Title: Gallus gallus DSG2 Desmoglein 2

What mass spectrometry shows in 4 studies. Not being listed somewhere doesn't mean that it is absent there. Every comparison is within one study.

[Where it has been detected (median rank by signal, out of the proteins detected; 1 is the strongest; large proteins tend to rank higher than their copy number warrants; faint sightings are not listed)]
bursa of Fabricius (Gallus gallus with Reticuloendotheliosis virus) [#330 of 5600 (1 study)]
blood plasma [#260 of 660 (1 study)]
midbrain [#2800 of 5800 (1 study)]
liver [#2900 of 5300 (1 study)]